RAPIDASH versus sucrose-cushion ribosome preparations from mouse E14 embryonic stem cells

Ribosomes and their associated proteins were isolated from the same mouse E14 embryonic stem cells in two ways. One was a conventional sucrose cushion pellet and the other was RAPIDASH, a tag-free enrichment method. Comparing the two shows which proteins each preparation favours. Proteins were quantified with isobaric TMT labels.

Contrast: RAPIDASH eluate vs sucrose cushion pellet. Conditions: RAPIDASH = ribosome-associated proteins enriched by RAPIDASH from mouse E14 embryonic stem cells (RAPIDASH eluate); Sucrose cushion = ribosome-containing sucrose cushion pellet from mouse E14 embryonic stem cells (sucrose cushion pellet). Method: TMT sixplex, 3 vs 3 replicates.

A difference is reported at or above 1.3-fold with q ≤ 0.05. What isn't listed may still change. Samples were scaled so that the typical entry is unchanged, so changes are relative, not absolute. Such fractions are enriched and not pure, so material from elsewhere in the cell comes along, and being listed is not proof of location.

Of 733 proteins tested, 122 were higher and 136 lower in “RAPIDASH” than in “Sucrose cushion”.

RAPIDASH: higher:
Gene	Protein name	Factor	Replicates agreeing
Uba52/Ubb/Ubc	Ubiquitin-ribosomal protein eL40 fusion protein	12x	2/2
Sfpq	Splicing factor, proline- and glutamine-rich	5.2x	2/2
H1-1	Histone H1.1	2.7x	3/3
H1-3/H1-4	Histone H1.3	2.6x	3/3
Dnajc2	DnaJ homolog subfamily C member 2	2.5x	3/3
Lyar	Cell growth-regulating nucleolar protein	2.3x	3/3
Rpl27a	Large ribosomal subunit protein uL15	2.2x	3/3
Npm1	Nucleophosmin	2.2x	3/3
Rps6	Small ribosomal subunit protein eS6	2.1x	3/3
Rpl30	Large ribosomal subunit protein eL30	2.1x	3/3
Ncl	Nucleolin	2x	3/3
Rpl24	Large ribosomal subunit protein eL24	2x	3/3
Rpl26	Large ribosomal subunit protein uL24	2x	3/3
Rpl22	Large ribosomal subunit protein eL22	2x	3/3
Ubtf	Nucleolar transcription factor 1	1.9x	3/3
Rpl7	Large ribosomal subunit protein uL30	1.9x	3/3
Srsf1	Serine/arginine-rich splicing factor 1	1.9x	3/3
Htatsf1	17S U2 SnRNP complex component HTATSF1	1.9x	2/2
Rpl38	Large ribosomal subunit protein eL38	1.8x	3/3
Rpl36a	Large ribosomal subunit protein eL42	1.8x	3/3
Srrm1	Serine/arginine repetitive matrix protein 1	1.8x	2/2
Rpl21	Large ribosomal subunit protein eL21	1.8x	3/3
Gtpbp4	GTP-binding protein 4	1.8x	3/3
Top1	DNA topoisomerase 1	1.8x	3/3
Fau	Ubiquitin-like FUBI-ribosomal protein eS30 fusion protein	1.7x	3/3
Rpl34	Large ribosomal subunit protein eL34	1.7x	3/3
Rps21	Small ribosomal subunit protein eS21	1.7x	3/3
Rpl31	Large ribosomal subunit protein eL31	1.7x	3/3
Zc3h15	Zinc finger CCCH domain-containing protein 15	1.7x	3/3
Rpl4	Large ribosomal subunit protein uL4	1.7x	3/3
Rpl29	Large ribosomal subunit protein eL29	1.7x	3/3
Rps4x	Small ribosomal subunit protein eS4	1.7x	3/3
Rpl11	Large ribosomal subunit protein uL5	1.7x	3/3
Rpl13	Large ribosomal subunit protein eL13	1.7x	3/3
Pa2g4	Proliferation-associated protein 2G4	1.7x	3/3
Rpl10	Large ribosomal subunit protein uL16	1.7x	3/3
Csnk2b	Casein kinase II subunit beta	1.6x	3/3
Eral1	GTPase Era, mitochondrial	1.6x	3/3
Psma6	Proteasome subunit alpha type-6	1.6x	3/3
Rpl14	Large ribosomal subunit protein eL14	1.6x	3/3
Rpl32	Large ribosomal subunit protein eL32	1.6x	3/3
Mrpl40	Large ribosomal subunit protein mL40	1.6x	3/3
Rpl18	Large ribosomal subunit protein eL18	1.6x	3/3
Rps23	Small ribosomal subunit protein uS12	1.6x	3/3
Rps17	Small ribosomal subunit protein eS17	1.6x	3/3
Rpl28	Large ribosomal subunit protein eL28	1.6x	3/3
Hnrnpu	Heterogeneous nuclear ribonucleoprotein U	1.6x	3/3
Mrto4	mRNA turnover protein 4 homolog	1.6x	3/3
Rps11	Small ribosomal subunit protein uS17	1.6x	3/3
Nob1	RNA-binding protein NOB1	1.6x	3/3
Rps20	Small ribosomal subunit protein uS10	1.6x	3/3
Rps19	Small ribosomal subunit protein eS19	1.6x	3/3
Pelo	Protein pelota homolog	1.6x	2/2
Eif3g	Eukaryotic translation initiation factor 3 subunit G	1.6x	3/3
Rpl3	Large ribosomal subunit protein uL3	1.6x	3/3
Rpl9	Large ribosomal subunit protein uL6	1.6x	3/3
Rpl37	Large ribosomal subunit protein eL37	1.6x	3/3
Rpl7a	Large ribosomal subunit protein eL8	1.6x	3/3
Rps14	Small ribosomal subunit protein uS11	1.6x	3/3
Eif5a/Eif5a2	Eukaryotic translation initiation factor 5A-1	1.6x	3/3
Vcp	Transitional endoplasmic reticulum ATPase	1.6x	3/3
Nat10	RNA cytidine acetyltransferase	1.6x	3/3
Farsa	Phenylalanine--tRNA ligase alpha subunit	1.6x	3/3
G3bp1	Ras GTPase-activating protein-binding protein 1	1.6x	3/3
Rpl13a	Large ribosomal subunit protein uL13	1.6x	3/3
G3bp2	Ras GTPase-activating protein-binding protein 2	1.5x	3/3
Abcf1	ATP-binding cassette sub-family F member 1	1.5x	3/3
Rpl18a	Large ribosomal subunit protein eL20	1.5x	3/3
Rpl17	Large ribosomal subunit protein uL22	1.5x	3/3
Mthfd1	C-1-tetrahydrofolate synthase, cytoplasmic	1.5x	3/3
Caprin1	Caprin-1	1.5x	3/3
Mrpl30	Large ribosomal subunit protein uL30m	1.5x	3/3
Tcof1	Treacle protein	1.5x	3/3
Mrpl20	Large ribosomal subunit protein bL20m	1.5x	3/3
Sub1	Activated RNA polymerase II transcriptional coactivator p15	1.5x	3/3
Atxn2l	Ataxin-2-like protein	1.5x	3/3
Ddx21	Nucleolar RNA helicase 2	1.5x	3/3
Rpl6	Large ribosomal subunit protein eL6	1.5x	3/3
Rps5	Small ribosomal subunit protein uS7	1.5x	3/3
Mrpl15	Large ribosomal subunit protein uL15m	1.5x	3/3
Psip1	PC4 and SFRS1-interacting protein	1.5x	3/3
Rpl8	Large ribosomal subunit protein uL2	1.5x	3/3
Rpl35	Large ribosomal subunit protein uL29	1.4x	3/3
Rps13	Small ribosomal subunit protein uS15	1.4x	3/3
Mrps30	Large ribosomal subunit protein mL65	1.4x	3/3
Mrps9	Small ribosomal subunit protein uS9m	1.4x	3/3
Nap1l1	Nucleosome assembly protein 1-like 1	1.4x	3/3
Rps24	Small ribosomal subunit protein eS24	1.4x	3/3
Eef2	Elongation factor 2	1.4x	3/3
Rps7	Small ribosomal subunit protein eS7	1.4x	3/3
Eif3l	Eukaryotic translation initiation factor 3 subunit L	1.4x	3/3
Rpl35a	Large ribosomal subunit protein eL33	1.4x	3/3
Rpl23	Large ribosomal subunit protein uL14	1.4x	3/3
Csnk2a1	Casein kinase II subunit alpha	1.4x	3/3
Riok2	Serine/threonine-protein kinase RIO2	1.4x	3/3
Rps18	Small ribosomal subunit protein uS13	1.4x	3/3
Mrps35	Small ribosomal subunit protein mS35	1.4x	3/3
Rps26	Small ribosomal subunit protein eS26	1.4x	3/3
Rps2	Small ribosomal subunit protein uS5	1.4x	3/3
Lsg1	Large subunit GTPase 1 homolog	1.4x	3/3
Top2a	DNA topoisomerase 2-alpha	1.4x	3/3
Mrpl57	Large ribosomal subunit protein mL63	1.4x	3/3
Nmd3	60S ribosomal export protein NMD3	1.4x	3/3
Eif3i	Eukaryotic translation initiation factor 3 subunit I	1.4x	3/3
Mrpl39	Large ribosomal subunit protein mL39	1.4x	3/3
Serbp1	SERPINE1 mRNA-binding protein 1	1.4x	3/3
Rpl15	Large ribosomal subunit protein eL15	1.4x	3/3
Eif2s1	Eukaryotic translation initiation factor 2 subunit 1	1.4x	3/3
Psma7	Proteasome subunit alpha type-7	1.3x	3/3
Abce1	ATP-binding cassette sub-family E member 1	1.3x	3/3
Rps3a	Small ribosomal subunit protein eS1	1.3x	3/3
Hnrnpa1	Heterogeneous nuclear ribonucleoprotein A1	1.3x	3/3
Znf622	Cytoplasmic 60S subunit biogenesis factor ZNF622	1.3x	3/3
Srpk1	SRSF protein kinase 1	1.3x	3/3
Rpl36	Large ribosomal subunit protein eL36	1.3x	3/3
Mrpl19	Large ribosomal subunit protein bL19m	1.3x	3/3
Rps3	Small ribosomal subunit protein uS3	1.3x	3/3
Rpl12	Large ribosomal subunit protein uL11	1.3x	3/3
Rps16	Small ribosomal subunit protein uS9	1.3x	3/3
Lire1	LINE-1 retrotransposable element ORF1 protein	1.3x	3/3
Rpl23a	Large ribosomal subunit protein uL23	1.3x	3/3
Eif3c	Eukaryotic translation initiation factor 3 subunit C	1.3x	3/3

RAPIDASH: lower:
Symbol	Description	Factor	Replicates agreeing
Dpy30	Protein dpy-30 homolog	5.3x	3/3
Ppia	Peptidyl-prolyl cis-trans isomerase A	4.6x	3/3
Rbpms2/Rbpms	RNA-binding protein with multiple splicing 2	4.1x	3/3
Slc25a3	Solute carrier family 25 member 3	3.7x	3/3
Ipo11	Importin-11	3.5x	3/3
Hspe1	10 kDa heat shock protein, mitochondrial	3.4x	2/2
Pkm	Pyruvate kinase PKM	3x	3/3
Smarce1	SWI/SNF-related matrix-associated actin-dependent regulator of chromatin subfamily E member 1	2.8x	3/3
Ndufs8	NADH dehydrogenase [ubiquinone] iron-sulfur protein 8, mitochondrial	2.8x	2/2
Ndufa8	NADH dehydrogenase [ubiquinone] 1 alpha subcomplex subunit 8	2.8x	2/2
Ncapd2	Condensin complex subunit 1	2.8x	3/3
Rplp2	Large ribosomal subunit protein P2	2.8x	3/3
Ndufa9	NADH dehydrogenase [ubiquinone] 1 alpha subcomplex subunit 9, mitochondrial	2.7x	2/2
Uqcrb	Cytochrome b-c1 complex subunit 7	2.6x	2/2
Atp5po	ATP synthase peripheral stalk subunit OSCP, mitochondrial	2.5x	3/3
Erh	Enhancer of rudimentary homolog	2.4x	3/3
Adrm1	Proteasomal ubiquitin receptor ADRM1	2.4x	3/3
Phb1	Prohibitin 1	2.4x	3/3
Dynll2	Dynein light chain 2, cytoplasmic	2.3x	3/3
Gapdh	Glyceraldehyde-3-phosphate dehydrogenase	2.3x	3/3
Cfl1	Cofilin-1	2.3x	3/3
Cox5b	Cytochrome c oxidase subunit 5B, mitochondrial	2.3x	2/2
Atxn10	Ataxin-10	2.3x	3/3
Ndufa10	NADH dehydrogenase [ubiquinone] 1 alpha subcomplex subunit 10, mitochondrial	2.3x	3/3
Umps	Uridine 5'-monophosphate synthase	2.3x	3/3
Ubap2l	Ubiquitin-associated protein 2-like	2.2x	2/2
Prdx1	Peroxiredoxin-1	2.2x	3/3
Atp5f1b	ATP synthase F(1) complex catalytic subunit beta, mitochondrial	2.2x	3/3
Atp5pd	ATP synthase peripheral stalk subunit d, mitochondrial	2.2x	3/3
Vdac1	Non-selective voltage-gated ion channel VDAC1	2.2x	3/3
Atp5f1c	ATP synthase F(1) complex subunit gamma, mitochondrial	2.2x	3/3
Paics	Bifunctional phosphoribosylaminoimidazole carboxylase/phosphoribosylaminoimidazole succinocarboxamide synthetase	2.1x	2/2
Atp5pb	ATP synthase peripheral stalk subunit b, mitochondrial	2.1x	3/3
Nme2/Nme1	Nucleoside diphosphate kinase B	2.1x	2/2
Vdac2	Non-selective voltage-gated ion channel VDAC2	2.1x	3/3
Dlst	Dihydrolipoyllysine-residue succinyltransferase component of 2-oxoglutarate dehydrogenase complex, mitochondrial	2.1x	3/3
Ubr4	E3 ubiquitin-protein ligase UBR4	2x	3/3
Cct5	T-complex protein 1 subunit epsilon	2x	3/3
Samm50	Sorting and assembly machinery component 50 homolog	1.9x	3/3
Atp5f1a	ATP synthase F(1) complex subunit alpha, mitochondrial	1.9x	3/3
Pbdc1	Protein PBDC1	1.9x	2/2
Mtco2	Cytochrome c oxidase subunit 2	1.9x	3/3
Xpo1	Exportin-1	1.9x	3/3
Dlat	Dihydrolipoyllysine-residue acetyltransferase component of pyruvate dehydrogenase complex, mitochondrial	1.9x	3/3
Aldoa	Fructose-bisphosphate aldolase A	1.8x	3/3
Etf1	Eukaryotic peptide chain release factor subunit 1	1.8x	3/3
Dnaja1	DnaJ homolog subfamily A member 1	1.8x	3/3
Hspa4	Heat shock 70 kDa protein 4	1.8x	3/3
Cct6a	T-complex protein 1 subunit zeta	1.8x	3/3
Sec61a1/Sec61a2	Protein transport protein Sec61 subunit alpha isoform 1	1.8x	3/3
Dync1li1	Cytoplasmic dynein 1 light intermediate chain 1	1.8x	3/3
Slc25a5	ADP/ATP translocase 2	1.8x	3/3
Alyref	THO complex subunit 4	1.8x	3/3
Myl6	Myosin light polypeptide 6	1.8x	3/3
Phb2	Prohibitin-2	1.8x	3/3
Tcp1	T-complex protein 1 subunit alpha	1.8x	3/3
Ran	GTP-binding nuclear protein Ran	1.7x	3/3
Dynlt1	Dynein light chain Tctex-type 1	1.7x	3/3
Atp5me	ATP synthase F(0) complex subunit e, mitochondrial	1.7x	2/2
Actb/Actg1	Actin, cytoplasmic 1	1.7x	3/3
Mrpl12	Large ribosomal subunit protein bL12m	1.7x	3/3
Hspd1	60 kDa heat shock protein, mitochondrial	1.7x	3/3
Pcbp1	Poly(rC)-binding protein 1	1.7x	3/3
Txnl1	Thioredoxin-like protein 1	1.7x	3/3
Dctn2	Dynactin subunit 2	1.7x	3/3
Smarcad1	SWI/SNF-related matrix-associated actin-dependent regulator of chromatin subfamily A containing DEAD/H box 1	1.7x	3/3
Mcm3	DNA replication licensing factor MCM3	1.7x	3/3
Ndufs1	NADH-ubiquinone oxidoreductase 75 kDa subunit, mitochondrial	1.7x	3/3
Slc25a13	Electrogenic aspartate/glutamate antiporter SLC25A13, mitochondrial	1.7x	3/3
Tubb5	Tubulin beta-5 chain	1.7x	3/3
Ddx39b/Ddx39a	Spliceosome RNA helicase Ddx39b	1.7x	3/3
Ndufb10	NADH dehydrogenase [ubiquinone] 1 beta subcomplex subunit 10	1.7x	3/3
Immt	MICOS complex subunit Mic60	1.7x	3/3
Rangap1	Ran GTPase-activating protein 1	1.7x	3/3
Ogdh	2-oxoglutarate dehydrogenase complex component E1	1.6x	3/3
Slc25a4	ADP/ATP translocase 1	1.6x	3/3
Hspb1	Heat shock protein beta-1	1.6x	3/3
Erlin2/Erlin1	Erlin-2	1.6x	2/2
Ddost	Dolichyl-diphosphooligosaccharide--protein glycosyltransferase 48 kDa subunit	1.6x	3/3
Cse1l	Exportin-2	1.6x	3/3
Mybbp1a	Myb-binding protein 1A	1.6x	3/3
Cct2	T-complex protein 1 subunit beta	1.6x	3/3
Fmr1	Fragile X messenger ribonucleoprotein 1	1.6x	3/3
Impdh2	Inosine-5'-monophosphate dehydrogenase 2	1.6x	3/3
Cnot9	CCR4-NOT transcription complex subunit 9	1.6x	3/3
Cct3	T-complex protein 1 subunit gamma	1.6x	3/3
Prps1	Ribose-phosphate pyrophosphokinase 1	1.6x	3/3
Ndufs3	NADH dehydrogenase [ubiquinone] iron-sulfur protein 3, mitochondrial	1.6x	3/3
Srp68	Signal recognition particle subunit SRP68	1.6x	3/3
Rps10	Small ribosomal subunit protein eS10	1.6x	3/3
Vdac3	Non-selective voltage-gated ion channel VDAC3	1.5x	3/3
Cct8	T-complex protein 1 subunit theta	1.5x	3/3
Dync1h1	Cytoplasmic dynein 1 heavy chain 1	1.5x	3/3
Pdha1	Pyruvate dehydrogenase E1 component subunit alpha, somatic form, mitochondrial	1.5x	3/3
Lmnb1	Lamin-B1	1.5x	3/3
Copg1	Coatomer subunit gamma-1	1.5x	3/3
Eno1	Alpha-enolase	1.5x	3/3
Usp14	Ubiquitin carboxyl-terminal hydrolase 14	1.5x	3/3
Lrrc59	Leucine-rich repeat-containing protein 59	1.5x	3/3
Gcn1	Stalled ribosome sensor GCN1	1.5x	3/3
Capza1	F-actin-capping protein subunit alpha-1	1.5x	3/3
Ywhaq	14-3-3 protein theta	1.5x	3/3
Tmpo	Lamina-associated polypeptide 2, isoforms alpha/zeta	1.5x	3/3
Hells	Lymphocyte-specific helicase	1.5x	3/3
Ywhag	14-3-3 protein gamma	1.5x	3/3
Dnaja2	DnaJ homolog subfamily A member 2	1.5x	3/3
Cct7	T-complex protein 1 subunit eta	1.5x	3/3
Hnrnpf	Heterogeneous nuclear ribonucleoprotein F	1.5x	3/3
Rif1	Telomere-associated protein RIF1	1.5x	3/3
Tuba1a	Tubulin alpha-1A chain	1.5x	3/3
Ndufv1	NADH dehydrogenase [ubiquinone] flavoprotein 1, mitochondrial	1.5x	3/3
Lrpprc	Leucine-rich PPR motif-containing protein, mitochondrial	1.5x	3/3
Pdhb	Pyruvate dehydrogenase E1 component subunit beta, mitochondrial	1.5x	3/3
Stip1	Stress-induced-phosphoprotein 1	1.5x	3/3
Tuba1b	Tubulin alpha-1B chain	1.4x	3/3
Arid1a	AT-rich interactive domain-containing protein 1A	1.4x	3/3
Uqcrc2	Cytochrome b-c1 complex subunit 2, mitochondrial	1.4x	3/3
Uqcrc1	Cytochrome b-c1 complex subunit 1, mitochondrial	1.4x	3/3
Arcn1	Coatomer subunit delta	1.4x	3/3
Smc4	Structural maintenance of chromosomes protein 4	1.4x	3/3
Mrpl50	Large ribosomal subunit protein mL50	1.4x	3/3
Rbbp4/Rbbp7	Histone-binding protein RBBP4	1.4x	3/3
Ipo5	Importin-5	1.4x	3/3
Copb2	Coatomer subunit beta'	1.4x	3/3
Copb1	Coatomer subunit beta	1.4x	3/3
Dppa5a	Developmental pluripotency-associated protein 5A	1.4x	3/3
Usp9x	Ubiquitin carboxyl-terminal hydrolase 9X	1.4x	3/3
Ranbp2	E3 SUMO-protein ligase RanBP2	1.4x	3/3
H2ac13/Hist1h2ap/H2ac4/…	Histone H2A type 1-I	1.3x	3/3
Stoml2	Stomatin-like protein 2, mitochondrial	1.3x	3/3
Cad	Multifunctional protein CAD	1.3x	3/3
Smc2	Structural maintenance of chromosomes protein 2	1.3x	3/3
Cct4	T-complex protein 1 subunit delta	1.3x	3/3
Hnrnpm	Heterogeneous nuclear ribonucleoprotein M	1.3x	3/3
Eif4a1	Eukaryotic initiation factor 4A-I	1.3x	3/3
Mov10	Putative helicase MOV-10	1.3x	3/3

The RAPIDASH preparation is richer in many large-subunit ribosomal proteins and in nucleolar ribosome-biogenesis proteins such as nucleophosmin, nucleolin, Lyar, Gtpbp4 and Ubtf, while respiratory-chain and ATP synthase subunits and glycolytic enzymes (Pkm, Gapdh) are lower. Linker histones and splicing factors also rise, so some nuclear material comes through with RAPIDASH. Both preparations come from the same cells, so the differences reflect the purification and not any change in the cells; the top ubiquitin entry cannot be separated from the ubiquitin–eL40 ribosomal fusion protein.